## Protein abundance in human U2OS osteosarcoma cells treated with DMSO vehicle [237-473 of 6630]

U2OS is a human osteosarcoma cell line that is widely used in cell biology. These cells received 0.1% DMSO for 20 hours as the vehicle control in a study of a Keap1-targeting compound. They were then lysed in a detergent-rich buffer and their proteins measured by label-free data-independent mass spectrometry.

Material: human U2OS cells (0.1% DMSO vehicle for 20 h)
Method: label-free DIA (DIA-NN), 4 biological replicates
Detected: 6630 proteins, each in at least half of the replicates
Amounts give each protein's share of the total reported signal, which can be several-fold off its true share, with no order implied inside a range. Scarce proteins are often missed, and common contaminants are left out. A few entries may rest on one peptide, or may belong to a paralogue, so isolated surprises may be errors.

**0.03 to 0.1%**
ABHD14B
ACLY
ACTBL2
ACTN4
ADRM1
AHCY
AKR1B1
ALDH4A1
ALDH7A1
ALYREF
APEX1
ARF4
ARPC3
ATP1A1
ATP5F1C
ATP5F1D
ATP5MG
BCAP31
BLVRB
BSG
BZW1
CALB2
CALD1
CALU
CAPN2
CAPNS1
CAPZA1
CAPZB
CD151
CD59
CDC37
CDK1
CDV3
CFL2
CKAP4
CNDP2
CNN2
CNN3
COQ8B
COX6C
CSE1L
CSK
CTNND1
CTPS1
CTSD
CTTN
CYB5R3
CYCS
DARS1
DBN1
DBT
DDOST
DDX1
DDX3X
DDX5
DHX9
DLAT
DNAJC8
DPYSL2
DSTN
DUT
ECHS1
EDF1
EIF2S1
EIF3B
EIF3E
EIF3J
EIF4A1
EIF4G1
EIF4H
EIF5A
EIF6
ELOB
EPRS1
ERH
ERP44
ETFA
ETFB
EWSR1
FDPS
FEN1
FH
FKBP3
FUBP1
FUS
G3BP1
GARS1
GIT2
GNG12
GOT1
GOT2
GRHPR
GSN
H1-10
HADHA
HADHB
HDGF
HINT1
HK1
HMGB2
HNRNPL
HSPA4
HSPA9
IGF2R
ILF3
IQGAP1
ITGA3
KRT18
KRT8
LAMP2
LANCL1
LMAN2
LMNB2
LRPPRC
LRRC59
MAGED2
MAP4
MAPK1
MAPRE1
MATR3
MCM3
MCM5
MT-CO2
MTHFD2
MVP
MYH11
MYORG
NACA
NAP1L4
NME1
NQO1
NUDC
NUTF2
OCIAD2
P4HA2
PARP1
PCNP
PDCD6IP
PDIA4
PDLIM3
PFN2
PHB2
POR
PPP2R1A
PPP6R2
PRDX2
PRDX3
PRKCSH
PRKDC
PRMT1
PRPF19
PSMA1
PSMA2
PSMA4
PSMA5
PSMA7
PSMB2
PSMB6
PSMC1
PSMC3
PSMC4
PSMC6
PSMD1
PSMD11
PSMD2
PTBP1
PUF60
PYCR1
RAB1A
RAB1B
RAD23B
RARS1
RCN1
REXO2
RPL19
RPL21
RPL24
RPL28
RPL32
RPL36
RPL9
RPN1
RPN2
RPS10
RPS12
RPS17
RPS26
RPS29
RPS4X
RPSA
RUVBL2
S100A6
SCARB2
SEC22B
SEPTIN2
SEPTIN7
SERBP1
SLC35B2
SLC3A2
SND1
SNRNP70
SRI
SRP14
SRSF3
SRSF7
SSB
SSBP1
SSR1
STOML2
SYNCRIP
TALDO1
TBCB
TFRC
TGM2
THUMPD1
THUMPD3
TLN1
TMSB4X
TMX1
TPM4
TPR
TPT1
TUBA1C
TUBB6
TUFM
TXNDC12
TXNDC5
TYMS
UBE2I
UFM1
UGP2
VAT1
VCL
WDR1
XRCC5
YWHAH
ZYX